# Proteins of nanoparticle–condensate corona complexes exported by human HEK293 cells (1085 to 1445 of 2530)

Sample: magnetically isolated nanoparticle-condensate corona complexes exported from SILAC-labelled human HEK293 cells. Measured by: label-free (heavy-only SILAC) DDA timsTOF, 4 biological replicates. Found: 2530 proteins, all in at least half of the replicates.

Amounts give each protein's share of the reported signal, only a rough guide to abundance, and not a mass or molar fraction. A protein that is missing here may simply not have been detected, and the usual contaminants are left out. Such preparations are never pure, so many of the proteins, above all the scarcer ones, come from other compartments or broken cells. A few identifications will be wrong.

Gene	Description	Abundance (ppm)	Found in	Known location
HLA-B	HLA class I histocompatibility antigen, B alpha chain	100	4/4	cell membrane and endoplasmic reticulum
RDH11	Retinol dehydrogenase 11	100	4/4	endoplasmic reticulum
ELOC	Elongin-C	100	4/4	nucleus
SEC13	Protein SEC13 homolog	100	4/4	cytoplasmic vesicle and copii-coated vesicle membrane
SMC1A	Structural maintenance of chromosomes protein 1A	100	4/4	nucleus and chromosome
PNKD	Probable thioesterase PNKD	100	4/4	cell membrane and mitochondrion
S100A10	Protein S100-A10	100	4/4	
RHOT1	Mitochondrial Rho GTPase 1	100	4/4	mitochondrion
C11orf98	Uncharacterized protein C11orf98	100	4/4	
YWHAH	14-3-3 protein eta	100	4/4	
ERLIN1	Erlin-1	100	4/4	endoplasmic reticulum
DPM1	Dolichol-phosphate mannosyltransferase subunit 1	100	4/4	endoplasmic reticulum
IMP3	U3 small nucleolar ribonucleoprotein protein IMP3	100	4/4	nucleus and nucleolus
MRPS27	Small ribosomal subunit protein mS27	100	4/4	cytoplasm and mitochondrion
CDC5L	Cell division cycle 5-like protein	100	4/4	nucleus and cytoplasm
MYH14	Myosin-14	100	4/4	
UGGT1	UDP-glucose:glycoprotein glucosyltransferase 1	100	4/4	endoplasmic reticulum
HDAC1	Histone deacetylase 1	100	4/4	nucleus
ATPAF1	ATP synthase mitochondrial F1 complex assembly factor 1	100	4/4	mitochondrion
MOV10	Helicase MOV-10	99	4/4	cytoplasm and p-body
SLC7A5	Large neutral amino acids transporter small subunit 1	99	4/4	apical cell membrane and cell membrane
GNPAT	Dihydroxyacetone phosphate acyltransferase	99	4/4	peroxisome
EPHA7	Ephrin type-A receptor 7	99	4/4	cell membrane
TMEM30A	Cell cycle control protein 50A	99	4/4	membrane and cell membrane
ZC3H4	Zinc finger CCCH domain-containing protein 4	98	4/4	chromosome
EXOSC3	Exosome complex component RRP40	98	4/4	cytoplasm and nucleus
RAP2C	Ras-related protein Rap-2c	98	4/4	cytoplasm and recycling endosome membrane
ARPC4	Actin-related protein 2/3 complex subunit 4	98	4/4	cytoplasm and cytoskeleton
UBE2N/UBE2NL	Ubiquitin-conjugating enzyme E2 N	98	4/4	nucleus and cytoplasm
TJP1	Tight junction protein 1	98	4/4	cell membrane and cell junction
TM9SF3	Transmembrane 9 superfamily member 3	98	4/4	membrane
BAG2	BAG family molecular chaperone regulator 2	97	4/4	
DDX56	Probable ATP-dependent RNA helicase DDX56	97	4/4	nucleus and nucleolus
SART1	U4/U6.U5 tri-snRNP-associated protein 1	97	4/4	nucleus
MRPS22	Small ribosomal subunit protein mS22	97	4/4	mitochondrion
ARL8A	ADP-ribosylation factor-like protein 8A	97	4/4	late endosome membrane and lysosome
BAX	Apoptosis regulator BAX	96	4/4	mitochondrion and cytoplasm
GLA	Alpha-galactosidase A	96	4/4	lysosome
DNAJA2	DnaJ homolog subfamily A member 2	96	4/4	membrane
EPPK1	Epiplakin	95	4/4	cytoplasm and cytoskeleton
DNAJC11	DnaJ homolog subfamily C member 11	95	4/4	mitochondrion
MDC1	Mediator of DNA damage checkpoint protein 1	95	4/4	nucleus and chromosome
KHSRP	Far upstream element-binding protein 2	95	4/4	nucleus and cytoplasm
NUP85	Nuclear pore complex protein Nup85	95	4/4	nucleus and nuclear pore complex
FMR1	Fragile X messenger ribonucleoprotein 1	95	4/4	cytoplasm and cytoplasmic ribonucleoprotein granule
CPT2	Carnitine O-palmitoyltransferase 2, mitochondrial	94	4/4	mitochondrion
ATP6V1A	V-type proton ATPase catalytic subunit A	94	4/4	cytoplasm and cytosol
MRPS25	Small ribosomal subunit protein mS25	94	4/4	mitochondrion
LEMD2	LEM domain-containing protein 2	93	4/4	nucleus and cytoplasm
NUP205	Nuclear pore complex protein Nup205	93	4/4	nucleus and nuclear pore complex
AUP1	Lipid droplet-regulating VLDL assembly factor AUP1	93	4/4	endoplasmic reticulum and lipid droplet
LAMTOR1	Ragulator complex protein LAMTOR1	93	4/4	lysosome and late endosome membrane
SMARCC1	SWI/SNF complex subunit SMARCC1	93	4/4	nucleus and cytoplasm
PRP4K	Serine/threonine-protein kinase PRP4 homolog	93	4/4	nucleus and chromosome
NUCB2	Nucleobindin-2	93	4/4	Golgi and membrane
NRAS	GTPase NRas	92	4/4	cell membrane and Golgi
NUP107	Nuclear pore complex protein Nup107	92	4/4	nucleus and nuclear pore complex
EIF4G2	Eukaryotic translation initiation factor 4 gamma 2	92	4/4	
PAIP1	Polyadenylate-binding protein-interacting protein 1	92	4/4	cytoplasm
CLK3	Dual specificity protein kinase CLK3	92	4/4	nucleus and cytoplasm
ACAD9	Complex I assembly factor ACAD9, mitochondrial	91	4/4	mitochondrion
PAF1	RNA polymerase II-associated factor 1 homolog	91	4/4	nucleus
ARGLU1	Arginine and glutamate-rich protein 1	91	4/4	nucleus and chromosome
NDUFAF4	NADH dehydrogenase [ubiquinone] 1 alpha subcomplex assembly factor 4	91	4/4	mitochondrion and membrane
PEX14	Peroxisomal membrane protein PEX14	91	4/4	peroxisome
MTCH2	Mitochondrial carrier homolog 2	91	4/4	mitochondrion
GLB1	Beta-galactosidase	91	4/4	lysosome and cytoplasm
ACADSB	Short/branched chain specific acyl-CoA dehydrogenase, mitochondrial	91	4/4	mitochondrion
GET3	ATPase GET3	91	4/4	cytoplasm and endoplasmic reticulum
EIF3I	Eukaryotic translation initiation factor 3 subunit I	91	4/4	cytoplasm
FKBP10	Peptidyl-prolyl cis-trans isomerase FKBP10	91	4/4	endoplasmic reticulum
GRHPR	Glyoxylate reductase/hydroxypyruvate reductase	91	4/4	
SMC2	Structural maintenance of chromosomes protein 2	91	4/4	nucleus and cytoplasm
TOMM6	Mitochondrial import receptor subunit TOM6 homolog	91	4/4	mitochondrion
TM9SF2	Transmembrane 9 superfamily member 2	90	4/4	endosome membrane and Golgi
F11R	Junctional adhesion molecule A	90	4/4	cell junction and tight junction
SDHC	Succinate dehydrogenase cytochrome b560 subunit, mitochondrial	90	4/4	mitochondrion
MGST3	Glutathione S-transferase 3, mitochondrial	90	4/4	mitochondrion
RPA3	Replication protein A 14 kDa subunit	89	4/4	nucleus
GALK1	Galactokinase	89	4/4	
MACF1	Microtubule-actin cross-linking factor 1, isoforms 1/2/3/4/5	89	4/4	cytoplasm and cytoskeleton
MTA1	Metastasis-associated protein MTA1	89	4/4	nucleus and cytoplasm
SIGMAR1	Sigma non-opioid intracellular receptor 1	89	4/4	nucleus and cytoplasmic vesicle
ELAC2	Zinc phosphodiesterase ELAC protein 2	89	4/4	mitochondrion and nucleus
SNAP23	Synaptosomal-associated protein 23	88	4/4	cell membrane and synapse
NAT10	RNA cytidine acetyltransferase	88	4/4	nucleus and nucleolus
MRPL44	Large ribosomal subunit protein mL44	88	4/4	mitochondrion
CDKAL1	Threonylcarbamoyladenosine tRNA methylthiotransferase	88	4/4	endoplasmic reticulum
MRPL19	Large ribosomal subunit protein bL19m	88	4/4	mitochondrion
ACOX1	Peroxisomal acyl-coenzyme A oxidase 1	87	4/4	peroxisome
ACACA	Acetyl-CoA carboxylase 1	87	4/4	cytoplasm and cytosol
DRG1	Developmentally-regulated GTP-binding protein 1	87	4/4	nucleus and cytoplasm
WDR12	Ribosome biogenesis protein WDR12	87	4/4	nucleus and nucleolus
ASPH	Aspartyl/asparaginyl beta-hydroxylase	87	4/4	endoplasmic reticulum and sarcoplasmic reticulum membrane
ACTR1A	Alpha-centractin	87	4/4	cytoplasm and cytoskeleton
DIAPH1	Protein diaphanous homolog 1	86	4/4	cell membrane and cell projection
TPM3	Tropomyosin alpha-3 chain	86	4/4	cytoplasm and cytoskeleton
MFAP1	Microfibrillar-associated protein 1	86	4/4	nucleus
MXRA7	Matrix-remodeling-associated protein 7	86	4/4	membrane
PFKL	ATP-dependent 6-phosphofructokinase, liver type	86	4/4	cytoplasm
PSMD11	26S proteasome non-ATPase regulatory subunit 11	86	4/4	nucleus and cytoplasm
HSPA4	Heat shock 70 kDa protein 4	86	4/4	cytoplasm
SMC3	Structural maintenance of chromosomes protein 3	85	4/4	nucleus and chromosome
ANXA4	Annexin A4	85	4/4	zymogen granule membrane
PALS2	Protein PALS2	85	4/4	membrane
FAM3C	Protein FAM3C	85	3/4	secreted and cytoplasmic vesicle
CAT	Catalase	85	4/4	peroxisome
SPR	Sepiapterin reductase	85	4/4	cytoplasm
UBXN4	UBX domain-containing protein 4	85	4/4	endoplasmic reticulum and nucleus
SLC2A14/SLC2A3	Solute carrier family 2, facilitated glucose transporter member 14	85	4/4	cell membrane
SLC30A1	Proton-coupled zinc antiporter SLC30A1	85	4/4	cell membrane and basolateral cell membrane
AKAP17A	A-kinase anchor protein 17A	85	4/4	nucleus
CAPNS1	Calpain small subunit 1	84	4/4	cytoplasm and cell membrane
PLOD2	Procollagen-lysine,2-oxoglutarate 5-dioxygenase 2	84	4/4	rough endoplasmic reticulum membrane
MRPL15	Large ribosomal subunit protein uL15m	84	4/4	mitochondrion
CYB5R1	NADH-cytochrome b5 reductase 1	84	4/4	membrane
TARS2	Threonine--tRNA ligase, mitochondrial	84	4/4	mitochondrion
TBK1	Serine/threonine-protein kinase TBK1	84	4/4	cytoplasm
RRP1B	Ribosomal RNA processing protein 1 homolog B	84	4/4	nucleus and nucleolus
NHP2	H/ACA ribonucleoprotein complex subunit 2	83	4/4	nucleus and nucleolus
NDUFS5	NADH dehydrogenase [ubiquinone] iron-sulfur protein 5	83	4/4	mitochondrion
ITM2C	Integral membrane protein 2C	83	4/4	lysosome and cell membrane
RAB13	Ras-related protein Rab-13	83	4/4	cell membrane and cytoplasmic vesicle membrane
SMAD2	Mothers against decapentaplegic homolog 2	83	4/4	cytoplasm and nucleus
CSNK1D/CSNK1E	Casein kinase I isoform delta	83	4/4	cytoplasm and nucleus
FARP1	FERM, ARHGEF and pleckstrin domain-containing protein 1	83	4/4	cell membrane and synapse
SCRIB	Protein scribble homolog	83	4/4	cell membrane and cell junction
RAB4A	Ras-related protein Rab-4A	82	4/4	membrane and cytoplasm
SKIC8	Superkiller complex protein 8	82	4/4	nucleus and cytoplasm
NCSTN	Nicastrin	82	4/4	membrane and cytoplasmic vesicle membrane
NCOA5	Nuclear receptor coactivator 5	82	4/4	nucleus
PLXNA2/PLXNA3/PLXNA4/…	Plexin-A2	82	4/4	cell membrane
SLFN11	Schlafen family member 11	82	4/4	nucleus and chromosome
YARS2	Tyrosine--tRNA ligase, mitochondrial	82	4/4	mitochondrion
USP5	Ubiquitin carboxyl-terminal hydrolase 5	82	4/4	cytoplasm and stress granule
AP1B1	AP-1 complex subunit beta-1	82	4/4	Golgi and cytoplasmic vesicle
SNRPB2	U2 small nuclear ribonucleoprotein B''	82	4/4	nucleus
ADD1	Alpha-adducin	81	4/4	cytoplasm and cytoskeleton
RPS28	Small ribosomal subunit protein eS28	81	4/4	cytoplasm and cytosol
PSMC1	26S proteasome regulatory subunit 4	81	4/4	cytoplasm and nucleus
ATP6AP2	Renin receptor	81	4/4	endoplasmic reticulum and lysosome
LSS	Lanosterol synthase	81	4/4	endoplasmic reticulum
SUPV3L1	ATP-dependent RNA helicase SUPV3L1, mitochondrial	81	4/4	nucleus and mitochondrion
MRPL47	Large ribosomal subunit protein uL29m	81	4/4	mitochondrion
EMC4	ER membrane protein complex subunit 4	81	3/4	endoplasmic reticulum
CPSF4	Cleavage and polyadenylation specificity factor subunit 4	81	4/4	nucleus
TAMM41	Phosphatidate cytidylyltransferase, mitochondrial	80	4/4	mitochondrion
TCERG1	Transcription elongation regulator 1	80	4/4	nucleus
VCL	Vinculin	80	4/4	cell membrane and cell junction
PARK7	Parkinson disease protein 7	80	4/4	cell membrane and cytoplasm
JUN	Transcription factor Jun	80	4/4	nucleus
ADSS2	Adenylosuccinate synthetase isozyme 2	80	4/4	cytoplasm and mitochondrion
MRPL46	Large ribosomal subunit protein mL46	80	4/4	mitochondrion
GART	Trifunctional purine biosynthetic protein adenosine-3	80	4/4	
MAOA	Amine oxidase [flavin-containing] A	80	4/4	mitochondrion
ERMP1	Endoplasmic reticulum metallopeptidase 1	80	4/4	endoplasmic reticulum
ALCAM	CD166 antigen	79	4/4	cell membrane and cell projection
TUBA1C	Tubulin alpha-1C chain	79	4/4	cytoplasm and cytoskeleton
SLK	STE20-like serine/threonine-protein kinase	79	4/4	cytoplasm
AIMP1	Aminoacyl tRNA synthase complex-interacting multifunctional protein 1	79	4/4	nucleus and cytoplasm
CRTAP	Cartilage-associated protein	79	4/4	secreted and extracellular space
ZC3H14	Zinc finger CCCH domain-containing protein 14	78	4/4	nucleus and cytoplasm
LARP7	La-related protein 7	78	4/4	
SUCLG2	Succinate--CoA ligase [GDP-forming] subunit beta, mitochondrial	78	4/4	mitochondrion
SERINC1	Serine incorporator 1	78	4/4	endoplasmic reticulum
MTA2	Metastasis-associated protein MTA2	78	4/4	nucleus
NPNT	Nephronectin	78	4/4	secreted and extracellular space
MCCC2	Methylcrotonoyl-CoA carboxylase beta chain, mitochondrial	78	4/4	mitochondrion
PSMD2	26S proteasome non-ATPase regulatory subunit 2	78	4/4	
MAVS	Mitochondrial antiviral-signaling protein	77	4/4	mitochondrion and peroxisome
GOLIM4	Golgi integral membrane protein 4	77	4/4	Golgi and endosome membrane
ALDH9A1	4-trimethylaminobutyraldehyde dehydrogenase	77	4/4	cytoplasm and cytosol
ACTR3	Actin-related protein 3	77	4/4	cytoplasm and cytoskeleton
MAP7	Ensconsin	77	4/4	cytoplasm and perinuclear region
AP2M1	AP-2 complex subunit mu	77	4/4	cell membrane and membrane
NAPA	Alpha-soluble NSF attachment protein	77	4/4	cell membrane
TSPAN6	Tetraspanin-6	77	4/4	membrane
HEXA	Beta-hexosaminidase subunit alpha	76	4/4	lysosome
LEMD3	Inner nuclear membrane protein Man1	76	4/4	nucleus
RCL1	RNA 3'-terminal phosphate cyclase-like protein	76	4/4	nucleus and nucleolus
TNPO1	Transportin-1	76	4/4	cytoplasm and nucleus
EEF1E1	Eukaryotic translation elongation factor 1 epsilon-1	75	4/4	cytoplasm and cytosol
DIAPH3	Protein diaphanous homolog 3	75	4/4	cytoplasm and nucleus
RAB34	Ras-related protein Rab-34	75	4/4	cytoplasm and Golgi
GTPBP1	GTP-binding protein 1	75	4/4	cytoplasm
THSD4	Thrombospondin type-1 domain-containing protein 4	75	4/4	secreted and extracellular space
XRN2	5'-3' exoribonuclease 2	75	4/4	nucleus and nucleolus
CACYBP	Calcyclin-binding protein	75	4/4	nucleus and cytoplasm
GLG1	Golgi apparatus protein 1	75	4/4	Golgi and cytoplasm
SEH1L	Nucleoporin SEH1	75	4/4	chromosome and centromere
PRDX2	Peroxiredoxin-2	75	4/4	cytoplasm
AP2A1	AP-2 complex subunit alpha-1	75	4/4	cell membrane and membrane
TTLL12	Tubulin--tyrosine ligase-like protein 12	75	4/4	cytoplasm and midbody
RBMX2	RNA-binding motif protein, X-linked 2	75	4/4	nucleus
SUPT5H	Transcription elongation factor SPT5	75	4/4	nucleus
PLK1	Serine/threonine-protein kinase PLK1	75	4/4	nucleus and chromosome
DNM1L	Dynamin-1-like protein	75	4/4	cytoplasm and cytosol
MSH6	DNA mismatch repair protein Msh6	75	4/4	nucleus and chromosome
AARS1	Alanine--tRNA ligase, cytoplasmic	74	4/4	cytoplasm and nucleus
RAI14	Ankycorbin	74	4/4	cytoplasm and cytoskeleton
ACTR2	Actin-related protein 2	74	4/4	cytoplasm and cytoskeleton
GRAMD1A	Protein Aster-A	74	4/4	endoplasmic reticulum and cell membrane
PRDX5	Peroxiredoxin-5, mitochondrial	74	4/4	mitochondrion and cytoplasm
RAB3GAP2	Rab3 GTPase-activating protein non-catalytic subunit	74	4/4	cytoplasm and endoplasmic reticulum
GCSH	Glycine cleavage system H protein, mitochondrial	74	4/4	mitochondrion
PTK7	Inactive tyrosine-protein kinase 7	74	4/4	membrane and cell junction
GK/GK3	Glycerol kinase	74	4/4	mitochondrion and nucleus
ETF1	Eukaryotic peptide chain release factor subunit 1	73	4/4	cytoplasm
USP9X	Ubiquitin carboxyl-terminal hydrolase 9X	73	4/4	cytoplasm and cytosol
MRPS14	Small ribosomal subunit protein uS14m	73	4/4	mitochondrion
BCKDHB	2-oxoisovalerate dehydrogenase subunit beta, mitochondrial	73	4/4	mitochondrion
TKT	Transketolase	73	4/4	
ARHGEF2	Rho guanine nucleotide exchange factor 2	73	4/4	cytoplasm and cytoskeleton
WDR75	WD repeat-containing protein 75	73	4/4	nucleus and nucleolus
PLOD3	Multifunctional procollagen lysine hydroxylase and glycosyltransferase LH3	73	4/4	rough endoplasmic reticulum and endoplasmic reticulum
RP2	Protein XRP2	73	4/4	cell membrane and cell projection
AP3D1	AP-3 complex subunit delta-1	73	4/4	cytoplasm and Golgi
PSMC2	26S proteasome regulatory subunit 7	73	4/4	cytoplasm
NCAM1	Neural cell adhesion molecule 1	72	4/4	cell membrane and secreted
CARS2	Probable cysteine--tRNA ligase, mitochondrial	72	4/4	mitochondrion
PEX11B	Peroxisomal membrane protein 11B	72	4/4	peroxisome
GEMIN5	Gem-associated protein 5	72	4/4	nucleus and nucleoplasm
SLC37A4	Glucose-6-phosphate exchanger SLC37A4	72	4/4	endoplasmic reticulum
SYMPK	Symplekin	72	4/4	cytoplasm and cytoskeleton
RNH1	Ribonuclease inhibitor	72	4/4	cytoplasm and nucleus
DHRS7	Dehydrogenase/reductase SDR family member 7	72	4/4	endoplasmic reticulum
ANP32B	Acidic leucine-rich nuclear phosphoprotein 32 family member B	72	4/4	nucleus and cytoplasm
ATP6V1B2	V-type proton ATPase subunit B, brain isoform	72	4/4	apical cell membrane and melanosome
MAGT1	Dolichyl-diphosphooligosaccharide--protein glycosyltransferase subunit MAGT1	72	4/4	cell membrane and endoplasmic reticulum
TUBG2/TUBG1	Tubulin gamma-2 chain	72	4/4	cytoplasm and cytoskeleton
ATP2B4	Plasma membrane calcium-transporting ATPase 4	72	4/4	cell membrane and cell projection
CCAR2	Cell cycle and apoptosis regulator protein 2	72	4/4	nucleus and cytoplasm
GPC4	Glypican-4	72	4/4	cell membrane and secreted
PSME3	Proteasome activator complex subunit 3	72	4/4	nucleus and cytoplasm
SRPRA	Signal recognition particle receptor subunit alpha	72	4/4	endoplasmic reticulum
AP2B1	AP-2 complex subunit beta	71	4/4	cell membrane and membrane
MMAB	Corrinoid adenosyltransferase MMAB	71	4/4	mitochondrion
CNOT1	CCR4-NOT transcription complex subunit 1	71	4/4	cytoplasm and p-body
WDR36	WD repeat-containing protein 36	71	4/4	nucleus and nucleolus
RRP12	RRP12-like protein	71	4/4	nucleus and nucleolus
COL18A1	Collagen alpha-1(XVIII) chain	71	4/4	secreted and extracellular space
MAGED2	Melanoma-associated antigen D2	70	4/4	
PEBP1	Phosphatidylethanolamine-binding protein 1	70	4/4	cytoplasm
PPP2R5D	Serine/threonine-protein phosphatase 2A 56 kDa regulatory subunit delta isoform	70	4/4	cytoplasm and nucleus
SUGP2	SURP and G-patch domain-containing protein 2	70	4/4	nucleus
BAG6	Large proline-rich protein BAG6	70	4/4	cytoplasm and cytosol
ZNF512	Zinc finger protein 512	70	4/4	nucleus
PTGR3	Prostaglandin reductase 3	70	4/4	peroxisome
GPRC5A	Retinoic acid-induced protein 3	70	4/4	cell membrane and cytoplasmic vesicle membrane
MFN2	Mitofusin-2	70	4/4	mitochondrion
TRIP12	E3 ubiquitin-protein ligase TRIP12	70	4/4	nucleus and nucleoplasm
TTYH3	Protein tweety homolog 3	69	4/4	cell membrane
TSPAN3	Tetraspanin-3	69	4/4	membrane
DDX47	Probable ATP-dependent RNA helicase DDX47	69	4/4	nucleus and nucleolus
COX20	Cytochrome c oxidase assembly protein COX20, mitochondrial	69	4/4	mitochondrion
DROSHA	Ribonuclease 3	69	4/4	nucleus and nucleolus
OTUB1	Ubiquitin thioesterase OTUB1	69	4/4	cytoplasm
RRAS2	Ras-related protein R-Ras2	69	4/4	cell membrane and Golgi
GDI1	Rab GDP dissociation inhibitor alpha	69	4/4	cytoplasm and Golgi
RBX1	E3 ubiquitin-protein ligase RBX1	69	4/4	cytoplasm and nucleus
PLOD1	Procollagen-lysine,2-oxoglutarate 5-dioxygenase 1	69	4/4	rough endoplasmic reticulum membrane
ATP6V1H	V-type proton ATPase subunit H	69	4/4	cytoplasmic vesicle and clathrin-coated vesicle membrane
ABCB1	ATP-dependent translocase ABCB1	69	4/4	cell membrane and apical cell membrane
GNAQ	Guanine nucleotide-binding protein G(q) subunit alpha	68	4/4	cell membrane and Golgi
AGPAT1	1-acyl-sn-glycerol-3-phosphate acyltransferase alpha	68	4/4	endoplasmic reticulum
STX5	Syntaxin-5	68	4/4	endoplasmic reticulum and Golgi
LCP1	Plastin-2	68	4/4	cytoplasm and cytoskeleton
SPART	Spartin	68	4/4	cytoplasm and midbody
DHX57	Putative ATP-dependent RNA helicase DHX57	68	4/4	
HMGB2	High mobility group protein B2	67	4/4	nucleus and chromosome
CASK	Peripheral plasma membrane protein CASK	67	4/4	nucleus and cytoplasm
ACBD5	Acyl-CoA-binding domain-containing protein 5	67	4/4	peroxisome
KIFC1	Kinesin-like protein KIFC1	67	4/4	nucleus and cytoplasm
IPO7	Importin-7	67	4/4	cytoplasm and nucleus
PUM3	Pumilio homolog 3	67	4/4	nucleus and nucleolus
SMCHD1	Structural maintenance of chromosomes flexible hinge domain-containing protein 1	67	4/4	chromosome
MRE11	Double-strand break repair protein MRE11	67	4/4	nucleus and chromosome
VAMP7	Vesicle-associated membrane protein 7	67	4/4	cytoplasmic vesicle and secretory vesicle membrane
CAD	Multifunctional protein CAD	67	4/4	cytoplasm and nucleus
MAPRE2	Microtubule-associated protein RP/EB family member 2	67	4/4	cytoplasm and cytoskeleton
STOM	Stomatin	67	4/4	cell membrane and cytoplasm
NAPG	Gamma-soluble NSF attachment protein	67	4/4	membrane and Golgi
EDC3	Enhancer of mRNA-decapping protein 3	67	4/4	cytoplasm and p-body
ACTN1	Alpha-actinin-1	67	4/4	cytoplasm and cytoskeleton
PIPSL/PIP5K1A	Putative PIP5K1A and PSMD4-like protein	67	4/4	cytoplasm
ABCB6	ATP-binding cassette sub-family B member 6	67	4/4	cell membrane and mitochondrion
SYAP1	Synapse-associated protein 1	66	4/4	cytoplasm and perinuclear region
TOMM7	Mitochondrial import receptor subunit TOM7 homolog	66	4/4	mitochondrion
CPSF3	Cleavage and polyadenylation specificity factor subunit 3	66	4/4	nucleus
TIMM9	Mitochondrial import inner membrane translocase subunit Tim9	66	4/4	mitochondrion
CHLSN	Protein cholesin	66	4/4	secreted
ARL6IP4	ADP-ribosylation factor-like protein 6-interacting protein 4	66	4/4	nucleus and nucleolus
GIPC1	PDZ domain-containing protein GIPC1	66	4/4	cytoplasm and membrane
ENDOD1	Endonuclease domain-containing 1 protein	66	4/4	secreted
COIL	Coilin	66	4/4	nucleus and cajal body
PCNA	Proliferating cell nuclear antigen	66	4/4	nucleus
RAP2B	Ras-related protein Rap-2b	66	4/4	recycling endosome membrane
CBX1	Chromobox protein homolog 1	66	4/4	nucleus
DHRS7B	Dehydrogenase/reductase SDR family member 7B	66	4/4	endoplasmic reticulum
EHD4	EH domain-containing protein 4	66	4/4	early endosome membrane and recycling endosome membrane
ATXN10	Ataxin-10	66	4/4	cytoplasm and perinuclear region
GNS	N-acetylglucosamine-6-sulfatase	66	4/4	lysosome
RING1	E3 ubiquitin-protein ligase RING1	65	4/4	nucleus
EIF1AX/EIF1AY	Eukaryotic translation initiation factor 1A, X-chromosomal	65	4/4	cytoplasm
PC	Pyruvate carboxylase, mitochondrial	65	4/4	mitochondrion
VMP1	Vacuole membrane protein 1	65	4/4	endoplasmic reticulum and cell membrane
EMC6	ER membrane protein complex subunit 6	65	4/4	endoplasmic reticulum
RRAGA/RRAGB	Ras-related GTP-binding protein A	65	4/4	cytoplasm and nucleus
COQ3	Ubiquinone biosynthesis O-methyltransferase, mitochondrial	65	4/4	mitochondrion
HSDL2	Hydroxysteroid dehydrogenase-like protein 2	65	4/4	peroxisome and mitochondrion
WARS1	Tryptophan--tRNA ligase, cytoplasmic	65	4/4	cytoplasm
DSTN	Destrin	65	4/4	
PPIL4	Peptidyl-prolyl cis-trans isomerase-like 4	65	4/4	nucleus
UFL1	E3 UFM1-protein ligase 1	65	4/4	endoplasmic reticulum and cytoplasm
RDX	Radixin	65	4/4	cell membrane and cytoplasm
CHST14	Carbohydrate sulfotransferase 14	65	4/4	Golgi
KIF4A	Chromosome-associated kinesin KIF4A	65	4/4	nucleus and cytoplasm
NDUFA11	NADH dehydrogenase [ubiquinone] 1 alpha subcomplex subunit 11	65	4/4	mitochondrion
NDUFA8	NADH dehydrogenase [ubiquinone] 1 alpha subcomplex subunit 8	64	4/4	mitochondrion
ARHGEF1	Rho guanine nucleotide exchange factor 1	64	4/4	cytoplasm and membrane
PLXNB2	Plexin-B2	64	4/4	cell membrane
LEO1	RNA polymerase-associated protein LEO1	64	4/4	nucleus
GNL3	Guanine nucleotide-binding protein-like 3	64	4/4	nucleus and nucleolus
CIT	Citron Rho-interacting kinase	64	4/4	cytoplasm
MRPL11	Large ribosomal subunit protein uL11m	64	4/4	mitochondrion
SEC16A	Protein transport protein Sec16A	64	4/4	endoplasmic reticulum and Golgi
TPI1	Triosephosphate isomerase	64	4/4	cytoplasm
RMND1	Required for meiotic nuclear division protein 1 homolog	64	4/4	mitochondrion
STXBP2	Syntaxin-binding protein 2	64	4/4	
MBLAC2	Acyl-coenzyme A thioesterase MBLAC2	64	4/4	endoplasmic reticulum and cell membrane
CEMIP2	Cell surface hyaluronidase CEMIP2	63	4/4	cell membrane
PBXIP1	Pre-B-cell leukemia transcription factor-interacting protein 1	63	4/4	cytoplasm and cytoskeleton
RALB	Ras-related protein Ral-B	63	4/4	cell membrane and midbody
CDK5RAP3	CDK5 regulatory subunit-associated protein 3	63	4/4	endoplasmic reticulum and cytoplasm
ATP6V1G1/ATP6V1G2	V-type proton ATPase subunit G 1	63	4/4	apical cell membrane
HMOX1	Heme oxygenase 1	63	4/4	endoplasmic reticulum
ELOVL5	Very long chain fatty acid elongase 5	62	4/4	endoplasmic reticulum and cell projection
RBM28	RNA-binding protein 28	62	4/4	nucleus and nucleolus
PRORP	Mitochondrial ribonuclease P catalytic subunit	62	4/4	mitochondrion
HBS1L	HBS1-like protein	62	4/4	cytoplasm
GRSF1	G-rich sequence factor 1	62	4/4	mitochondrion and cytoplasm
MRPL53	Large ribosomal subunit protein mL53	62	4/4	mitochondrion
AP1M1	AP-1 complex subunit mu-1	62	4/4	Golgi and cytoplasmic vesicle
PPP2R2A	Serine/threonine-protein phosphatase 2A 55 kDa regulatory subunit B alpha isoform	62	4/4	
CHP1	Calcineurin B homologous protein 1	62	4/4	nucleus and cytoplasm
TMEM192	Transmembrane protein 192	62	4/4	lysosome and late endosome
MCM2	DNA replication licensing factor MCM2	62	4/4	nucleus and chromosome
GGCX	Vitamin K-dependent gamma-carboxylase	62	4/4	endoplasmic reticulum
CDK12	Cyclin-dependent kinase 12	62	4/4	nucleus
CLPB	Mitochondrial disaggregase	62	4/4	mitochondrion
DDX41	Probable ATP-dependent RNA helicase DDX41	62	4/4	nucleus and cytoplasm
CENPV	Centromere protein V	61	4/4	chromosome and centromere
BCAS2	Pre-mRNA-splicing factor SPF27	61	4/4	nucleus and nucleolus
CTSB	Cathepsin B	61	4/4	lysosome and melanosome
VTA1	Vacuolar protein sorting-associated protein VTA1 homolog	61	4/4	cytoplasm and endosome membrane
MRPL22	Large ribosomal subunit protein uL22m	61	4/4	mitochondrion
CLINT1	Clathrin interactor 1	61	4/4	cytoplasm and perinuclear region
UBA2	SUMO-activating enzyme subunit 2	61	4/4	cytoplasm and nucleus
EIF2S2	Eukaryotic translation initiation factor 2 subunit 2	61	4/4	cytoplasm and cytosol
PCMT1	Protein-L-isoaspartate(D-aspartate) O-methyltransferase	60	4/4	cytoplasm and cytosol
SFSWAP	Splicing factor, suppressor of white-apricot homolog	60	4/4	nucleus